ITK (Tyrosine-protein kinase ITK/TSK), Homo sapiens

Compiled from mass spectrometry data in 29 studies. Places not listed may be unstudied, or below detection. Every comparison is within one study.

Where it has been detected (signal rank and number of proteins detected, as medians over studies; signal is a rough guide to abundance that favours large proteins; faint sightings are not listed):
• CD4+ CAR-T cells  #1400 of 5100 (1 study)
• Jurkat cells  #2300 of 6500 (12 studies, middle half 1900 to 2800)
• T cells  #2800 of 5100 (3 studies, 2700 to 3500)
• CD8+ CAR-T cells  #3400 of 6400 (1 study)
• SK-N-BE(2) cells  #3900 of 7600 (1 study)
• MOLT-4 cells  #3200 of 5000 (1 study)
• naive T cells  #3500 of 5400 (1 study)
• CD4+ T cells  #4800 of 7700 (2 studies)
• LPS141 cells  #5000 of 8200 (1 study)

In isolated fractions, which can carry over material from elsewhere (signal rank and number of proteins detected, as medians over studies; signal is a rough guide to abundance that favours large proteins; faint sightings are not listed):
• Jurkat cells, extracellular vesicles  #500 of 4100 (2 studies, 300 to 710)

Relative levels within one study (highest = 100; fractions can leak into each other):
• Jurkat cells 100, TALL-104 cells 94, A3 cells 68, MOLT-16 cells 67, down to COG-LL-394h cells 6
• H929 cells extracellular vesicles 100, U266 cells extracellular vesicles 2
• Jurkat cells 100, RKO cells 1, HepG2 cells 1, MCF7 cells 1, down to HEK293 cells 1

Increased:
• human Jurkat T cells | activation for 18 h vs unstimulated | 2.4-fold (n=3)

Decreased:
• IL-2 expanded human MAIT cells isolated from blood and cultured | stimulation (anti-CD3/CD28, IL-12, IL-18, 18 h) vs IL-2 only | 2.1-fold (n=4)
• human NCI-H1944 lung adenocarcinoma cells | IFN-γ (48 h) vs no IFN-γ, both with negative control siRNA | 1.8-fold (n=3)
• human pancreatic ductal adenocarcinoma cells | JWJ-01-306 (5 days) vs DMSO | 1.6-fold (n=3)
• human SH-SY5Y neuroblastoma cells | differentiation for 10 days vs undifferentiated, wild type | 3.6-fold (n=3)

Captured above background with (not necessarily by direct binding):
• probe-labelled proteins enriched by NeutrAvidin pull-down from human Jurkat cells | probe XO44 (2 µM, 1 h) vs DMSO | 12-fold (n=3)
• probe-labelled proteins enriched by NeutrAvidin pull-down from human Jurkat cells | probe 5a (2 µM, 1 h) vs DMSO | 3.4-fold (n=3)
• probe-labelled proteins enriched by NeutrAvidin pull-down from human Jurkat cells | probe 5c (2 µM, 1 h) vs DMSO | 7.2-fold (n=3)
• probe-labelled proteins enriched by NeutrAvidin pull-down from human Jurkat cells | probe 5f (2 µM, 1 h) vs DMSO | 3.8-fold (n=3)

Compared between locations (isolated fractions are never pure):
• Homo sapiens CD4+ T cells | nucleus vs cytosol, resting cells | 1.7-fold lower (n=3)
• Homo sapiens CD4+ T cells | membrane/organelle fraction vs cytosol, resting cells | 1.9-fold lower (n=3)
• extracellular vesicles from conditioned medium of human Jurkat cells | 100,000 g pellet vs 10,000 g pellet | 2-fold higher (n=3)

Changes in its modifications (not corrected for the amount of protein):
• S565 phosphorylation (Q08881): human Jurkat T cells | activation for 6 h vs unstimulated | 1.6-fold higher (n=3)
• S565 phosphorylation (Q08881): human Jurkat T cells | activation for 18 h vs unstimulated | 2.6-fold higher (n=3)